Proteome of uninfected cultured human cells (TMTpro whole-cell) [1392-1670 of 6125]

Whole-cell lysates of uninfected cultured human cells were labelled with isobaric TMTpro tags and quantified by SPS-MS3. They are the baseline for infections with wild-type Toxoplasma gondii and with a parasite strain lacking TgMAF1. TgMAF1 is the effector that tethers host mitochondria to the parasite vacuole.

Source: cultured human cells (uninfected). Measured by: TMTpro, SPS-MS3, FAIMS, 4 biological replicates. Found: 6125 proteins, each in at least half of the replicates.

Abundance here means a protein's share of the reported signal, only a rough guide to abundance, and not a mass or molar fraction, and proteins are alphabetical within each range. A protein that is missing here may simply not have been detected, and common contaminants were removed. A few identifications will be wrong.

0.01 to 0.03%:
- Acetyl-CoA carboxylase 1 (ACACA)
- Complex I assembly factor ACAD9, mitochondrial (ACAD9)
- Long-chain-fatty-acid--CoA ligase 4 (ACSL4)
- Actin, cytoplasmic 2 (ACTG1)
- Actin-like protein 6A (ACTL6A)
- Alcohol dehydrogenase class-3 (ADH5)
- Aminoacyl tRNA synthase complex-interacting multifunctional protein 2 (AIMP2)
- GTP:AMP phosphotransferase AK3, mitochondrial (AK3)
- Adenylate kinase 4, mitochondrial (AK4)
- A-kinase anchor protein 8-like (AKAP8L)
- Aldo-keto reductase family 1 member A1 (AKR1A1)
- RNA demethylase ALKBH5 (ALKBH5)
- Ankyrin repeat and KH domain-containing protein 1 (ANKHD1)
- Annexin A11 (ANXA11)
- AP-3 complex subunit beta-1 (AP3B1)
- AP-3 complex subunit delta-1 (AP3D1)
- Adipocyte plasma membrane-associated protein (APMAP)
- Armadillo repeat-containing X-linked protein 2 (ARMCX2)
- Actin-related protein 2/3 complex subunit 3 (ARPC3)
- Actin-related protein 2/3 complex subunit 4 (ARPC4)
- Actin-related protein 2/3 complex subunit 5 (ARPC5)
- ATPase inhibitor, mitochondrial (ATP5IF1)
- ATP synthase F(0) complex subunit e, mitochondrial (ATP5ME)
- ATP synthase F(0) complex subunit g, mitochondrial (ATP5MG)
- V-type proton ATPase 116 kDa subunit a 1 (ATP6V0A1)
- V-type proton ATPase subunit H (ATP6V1H)
- Aurora kinase A (AURKA)
- BAR/IMD domain-containing adapter protein 2 (BAIAP2)
- Protein bicaudal D homolog 2 (BICD2)
- Flavin reductase (NADPH) (BLVRB)
- BolA-like protein 2 (BOLA2)
- Golgi-resident adenosine 3',5'-bisphosphate 3'-phosphatase (BPNT2)
- Bromodomain-containing protein 2 (BRD2)
- Leydig cell tumor 10 kDa protein homolog (C19orf53)
- UPF0488 protein C8orf33 (C8orf33)
- Multifunctional protein CAD (CAD)
- Cysteine--tRNA ligase, cytoplasmic (CARS1)
- Coiled-coil domain-containing protein 137 (CCDC137)
- CD2 antigen cytoplasmic tail-binding protein 2 (CD2BP2)
- Borealin (CDCA8)
- CDKN2A-interacting protein (CDKN2AIP)
- Cysteine dioxygenase type 1 (CDO1)
- Cell surface hyaluronidase CEMIP2 (CEMIP2)
- Chromatin assembly factor 1 subunit B (CHAF1B)
- Chromodomain-helicase-DNA-binding protein 8 (CHD8)
- Cyclin-dependent kinases regulatory subunit 2 (CKS2)
- Clathrin light chain B (CLTB)
- Protein canopy homolog 3 (CNPY3)
- Catechol O-methyltransferase (COMT)
- Coatomer subunit beta (COPB1)
- COP9 signalosome complex subunit 8 (COPS8)
- Oxygen-dependent coproporphyrinogen-III oxidase, mitochondrial (CPOX)
- Cleavage and polyadenylation specificity factor subunit 2 (CPSF2)
- Cleavage and polyadenylation specificity factor subunit 6 (CPSF6)
- Carnitine O-palmitoyltransferase 2, mitochondrial (CPT2)
- Cysteine and glycine-rich protein 2 (CSRP2)
- Cullin-2 (CUL2)
- Drebrin-like protein (DBNL)
- dCTP pyrophosphatase 1 (DCTPP1)
- Probable ATP-dependent RNA helicase DDX10 (DDX10)
- Probable ATP-dependent RNA helicase DDX41 (DDX41)
- Probable ATP-dependent RNA helicase DDX47 (DDX47)
- ATP-dependent RNA helicase DDX51 (DDX51)
- Probable ATP-dependent RNA helicase DDX52 (DDX52)
- Probable ATP-dependent RNA helicase DDX56 (DDX56)
- DNA fragmentation factor subunit alpha (DFFA)
- Pre-mRNA-splicing factor ATP-dependent RNA helicase DHX16 (DHX16)
- ATP-dependent RNA helicase DHX8 (DHX8)
- Disks large homolog 5 (DLG5)
- Disks large-associated protein 5 (DLGAP5)
- DnaJ homolog subfamily B member 2 (DNAJB2)
- DnaJ homolog subfamily C member 15 (DNAJC15)
- DnaJ homolog subfamily C member 2 (DNAJC2)
- DnaJ homolog subfamily C member 3 (DNAJC3)
- Deoxynucleotidyltransferase terminal-interacting protein 1 (DNTTIP1)
- Developmentally-regulated GTP-binding protein 2 (DRG2)
- Endothelin-converting enzyme 1 (ECE1)
- Ethylmalonyl-CoA decarboxylase (ECHDC1)
- Histone-lysine N-methyltransferase EHMT2 (EHMT2)
- Eukaryotic translation initiation factor 2A (EIF2A)
- Elongin-B (ELOB)
- Alpha-endosulfine (ENSA)
- Enhancer of rudimentary homolog (ERH)
- Erlin-1 (ERLIN1)
- Persulfide dioxygenase ETHE1, mitochondrial (ETHE1)
- RNA-binding protein EWS (EWSR1)
- Exosome complex component RRP41 (EXOSC4)
- Constitutive coactivator of PPAR-gamma-like protein 1 (FAM120A)
- Protein FAM98B (FAM98B)
- Squalene synthase (FDFT1)
- Fermitin family homolog 2 (FERMT2)
- Peptidyl-prolyl cis-trans isomerase FKBP5 (FKBP5)
- Peptidyl-prolyl cis-trans isomerase FKBP9 (FKBP9)
- Protein flightless-1 homolog (FLII)
- Fragile X messenger ribonucleoprotein 1 (FMR1)
- Formin-binding protein 4 (FNBP4)
- RNA-binding protein FXR2 (FXR2)
- UAP56-interacting factor (FYTTD1)
- 2-amino-3-ketobutyrate coenzyme A ligase, mitochondrial (GCAT)
- Gem-associated protein 5 (GEMIN5)
- Glutamine--fructose-6-phosphate aminotransferase [isomerizing] 1 (GFPT1)
- Guanine nucleotide-binding protein G(I)/G(S)/G(O) subunit gamma-5 (GNG5)
- Golgi integral membrane protein 4 (GOLIM4)
- Aspartate aminotransferase, cytoplasmic (GOT1)
- G patch domain-containing protein 4 (GPATCH4)
- Glyoxylate reductase/hydroxypyruvate reductase (GRHPR)
- Histone H2A type 1-C (H2AC6/H2AC25/H2AC4/…)
- 2-hydroxyacyl-CoA lyase 1 (HACL1)
- Lymphoid-specific helicase (HELLS)
- 3-hydroxyisobutyryl-CoA hydrolase, mitochondrial (HIBCH)
- Huntingtin-interacting protein 1 (HIP1)
- High mobility group protein HMG-I/HMG-Y (HMGA1)
- 17S U2 SnRNP complex component HTATSF1 (HTATSF1)
- E3 ubiquitin-protein ligase HUWE1 (HUWE1)
- U3 small nucleolar ribonucleoprotein protein IMP4 (IMP4)
- Inverted formin-2 (INF2)
- Phosphatidylinositide phosphatase SAC2 (INPP5F)
- Importin-5 (IPO5)
- E3 ubiquitin-protein ligase Itchy homolog (ITCH)
- Isovaleryl-CoA dehydrogenase, mitochondrial (IVD)
- Junctophilin-1 (JPH1)
- Jupiter microtubule associated homolog 2 (JPT2)
- Transcription factor JunB (JUNB)
- Histone-lysine N-methyltransferase 2D (KMT2D)
- Outer kinetochore KNL1 complex subunit KNL1 (KNL1)
- KRR1 small subunit processome component homolog (KRR1)
- Laminin subunit beta-1 (LAMB1)
- Ragulator complex protein LAMTOR1 (LAMTOR1)
- Ragulator complex protein LAMTOR2 (LAMTOR2)
- LIM and SH3 domain protein 1 (LASP1)
- Inner nuclear membrane protein Man1 (LEMD3)
- DNA ligase 3 (LIG3)
- Protein LSM12 (LSM12)
- U6 snRNA-associated Sm-like protein LSm2 (LSM2)
- U6 snRNA-associated Sm-like protein LSm6 (LSM6)
- LYR motif-containing protein 2 (LYRM2)
- Mitotic spindle assembly checkpoint protein MAD1 (MAD1L1)
- Melanoma-associated antigen D2 (MAGED2)
- Microtubule-associated protein 1B (MAP1B)
- MAP7 domain-containing protein 3 (MAP7D3)
- Enoyl-[acyl-carrier-protein] reductase, mitochondrial (MECR)
- MAX gene-associated protein (MGA)
- Corrinoid adenosyltransferase MMAB (MMAB)
- Mannosyl-oligosaccharide glucosidase (MOGS)
- 3-mercaptopyruvate sulfurtransferase (MPST)
- Large ribosomal subunit protein uL1m (MRPL1)
- Large ribosomal subunit protein uL13m (MRPL13)
- Large ribosomal subunit protein uL23m (MRPL23)
- Large ribosomal subunit protein mL37 (MRPL37)
- Large ribosomal subunit protein mL39 (MRPL39)
- Large ribosomal subunit protein mL45 (MRPL45)
- Large ribosomal subunit protein mL46 (MRPL46)
- Small ribosomal subunit protein uS15m (MRPS15)
- Small ribosomal subunit protein mS25 (MRPS25)
- Small ribosomal subunit protein mS35 (MRPS35)
- Small ribosomal subunit protein uS5m (MRPS5)
- Unconventional myosin-Ib (MYO1B)
- Unconventional myosin-Ic (MYO1C)
- N-alpha-acetyltransferase 50 (NAA50)
- Nascent polypeptide-associated complex subunit alpha, muscle-specific form (NACA)
- BOS complex subunit NCLN (NCLN)
- Nuclear receptor coactivator 4 (NCOA4)
- NADH dehydrogenase [ubiquinone] 1 alpha subcomplex subunit 5 (NDUFA5)
- NADH dehydrogenase [ubiquinone] 1 alpha subcomplex subunit 6 (NDUFA6)
- NADH dehydrogenase [ubiquinone] 1 alpha subcomplex subunit 8 (NDUFA8)
- NADH dehydrogenase [ubiquinone] 1 alpha subcomplex assembly factor 2 (NDUFAF2)
- NADH dehydrogenase [ubiquinone] 1 beta subcomplex subunit 11, mitochondrial (NDUFB11)
- NADH dehydrogenase [ubiquinone] iron-sulfur protein 4, mitochondrial (NDUFS4)
- Neuronal growth regulator 1 (NEGR1)
- Nuclear factor NF-kappa-B p100 subunit (NFKB2)
- Na(+)/H(+) exchange regulatory cofactor NHE-RF1 (NHERF1)
- H/ACA ribonucleoprotein complex subunit 2 (NHP2)
- Nucleolar complex protein 3 homolog (NOC3L)
- U3 small nucleolar RNA-associated protein NOL7 (NOL7)
- Histone-lysine N-methyltransferase, H3 lysine-36 specific (NSD1)
- Nuclear pore complex protein Nup107 (NUP107)
- Nuclear pore membrane glycoprotein 210 (NUP210)
- Nuclear pore glycoprotein p62 (NUP62)
- Nuclear pore complex protein Nup88 (NUP88)
- OCIA domain-containing protein 1 (OCIAD1)
- Polyadenylate-binding protein 2 (PABPN1)
- Protein kinase C and casein kinase substrate in neurons protein 2 (PACSIN2)
- p21-activated protein kinase-interacting protein 1 (PAK1IP1)
- PALM2-AKAP2 fusion protein (PALM2AKAP2)
- Poly(A)-specific ribonuclease PARN (PARN)
- Pre-mRNA cleavage complex 2 protein Pcf11 (PCF11)
- Sister chromatid cohesion protein PDS5 homolog B (PDS5B)
- Profilin (PFN2)
- Phosphoacetylglucosamine mutase (PGM3)
- Membrane-associated progesterone receptor component 2 (PGRMC2)
- PHD finger protein 10 (PHF10)
- Pirin (PIR)
- Pleckstrin homology domain-containing family A member 5 (PLEKHA5)
- Multifunctional procollagen lysine hydroxylase and glycosyltransferase LH3 (PLOD3)
- DNA polymerase alpha catalytic subunit (POLA1)
- DNA polymerase delta catalytic subunit (POLD1)
- DNA polymerase delta subunit 2 (POLD2)
- Peptidyl-prolyl cis-trans isomerase D (PPID)
- Protein phosphatase inhibitor 2 (PPP1R2/PPP1R2B)
- Protein regulator of cytokinesis 1 (PRC1)
- Proteasome subunit beta type-6 (PSMB6)
- 26S proteasome non-ATPase regulatory subunit 13 (PSMD13)
- Proteasome assembly chaperone 2 (PSMG2)
- Pentatricopeptide repeat-containing protein 1, mitochondrial (PTCD1)
- Receptor-type tyrosine-protein phosphatase F (PTPRF)
- Rab11 family-interacting protein 1 (RAB11FIP1)
- Ras-related protein Rab-14 (RAB14)
- Ras-related protein Rab-18 (RAB18)
- Ras-related protein Rab-5C (RAB5C)
- Ras-related protein Rap-2b (RAP2B)
- RNA-binding protein 12 (RBM12)
- RNA-binding protein 34 (RBM34)
- Radixin (RDX)
- 2-iminobutanoate/2-iminopropanoate deaminase (RIDA)
- E3 ubiquitin-protein ligase RNF169 (RNF169)
- Ribonuclease inhibitor (RNH1)
- Replication protein A 14 kDa subunit (RPA3)
- Regulation of nuclear pre-mRNA domain-containing protein 1B (RPRD1B)
- Small ribosomal subunit protein eS28 (RPS28)
- Ribosomal RNA processing protein 1 homolog A (RRP1)
- RRP15-like protein (RRP15)
- Ribosomal RNA-processing protein 8 (RRP8)
- Remodeling and spacing factor 1 (RSF1)
- RNA polymerase-associated protein RTF1 homolog (RTF1)
- Histone deacetylase complex subunit SAP130 (SAP130)
- Ribosome maturation protein SBDS (SBDS)
- Protein transport protein Sec23A (SEC23A)
- Translocation protein SEC63 homolog (SEC63)
- Selenoprotein M (SELENOM)
- Serpin B6 (SERPINB6)
- Splicing factor, suppressor of white-apricot homolog (SFSWAP)
- Endophilin-B2 (SH3GLB2)
- Mitochondrial 2-oxoglutarate/malate carrier protein (SLC25A11)
- Electrogenic aspartate/glutamate antiporter SLC25A12, mitochondrial (SLC25A12)
- SLC35A4 upstream open reading frame protein (SLC35A4)
- Small nuclear ribonucleoprotein G (SNRPG/SNRPGP15)
- Sorting nexin-3 (SNX3)
- Sterol O-acyltransferase 1 (SOAT1)
- C-Jun-amino-terminal kinase-interacting protein 4 (SPAG9)
- 28S rRNA (uridine-N(3))-methyltransferase (SPOUT1)
- Sorcin (SRI)
- Serine/arginine repetitive matrix protein 1 (SRRM1)
- Serine/arginine-rich splicing factor 11 (SRSF11)
- Translocon-associated protein subunit alpha (SSR1)
- Stromal interaction molecule 1 (STIM1)
- SURP and G-patch domain-containing protein 1 (SUGP1)
- Protein SGT1 homolog (SUGT1)
- Small ubiquitin-related modifier 1 (SUMO1)
- Synaptojanin-2-binding protein (SYNJ2BP)
- Transforming acidic coiled-coil-containing protein 3 (TACC3)
- Transgelin (TAGLN)
- Protein TASOR (TASOR)
- Transducin beta-like protein 3 (TBL3)
- Dimethyladenosine transferase 1, mitochondrial (TFB1M)
- Tuftelin-interacting protein 11 (TFIP11)
- Mitochondrial import inner membrane translocase subunit Tim10 (TIMM10)
- Mitochondrial import inner membrane translocase subunit Tim9 (TIMM9)
- Transducin-like enhancer protein 3 (TLE3)
- Thymosin beta-4 (TMSB4X)
- Torsin-1A-interacting protein 1 (TOR1AIP1)
- Tumor protein D52 (TPD52)
- Zinc finger transcription factor Trps1 (TRPS1)
- Thioredoxin-like protein 1 (TXNL1)
- Ubiquitin-conjugating enzyme E2 S (UBE2S)
- Ubiquitin-conjugating enzyme E2 variant 2 (UBE2V2)
- Ubiquitin-fold modifier-conjugating enzyme 1 (UFC1)
- Protein unc-45 homolog A (UNC45A)
- Cytochrome b-c1 complex subunit 6, mitochondrial (UQCRH/UQCRHL)
- Ubiquitin carboxyl-terminal hydrolase 10 (USP10)
- U3 small nucleolar RNA-associated protein 18 homolog (UTP18)
- Something about silencing protein 10 (UTP3)
- Vacuolar protein sorting-associated protein 35 (VPS35)
- Pre-mRNA-splicing factor SYF1 (XAB2)
- YTH domain-containing family protein 2 (YTHDF2)
- 14-3-3 protein eta (YWHAH)
- 14-3-3 protein theta (YWHAQ)
- Zinc finger MYM-type protein 3 (ZMYM3)
- Zinc finger protein 280C (ZNF280C)
- Zinc finger Ran-binding domain-containing protein 2 (ZRANB2)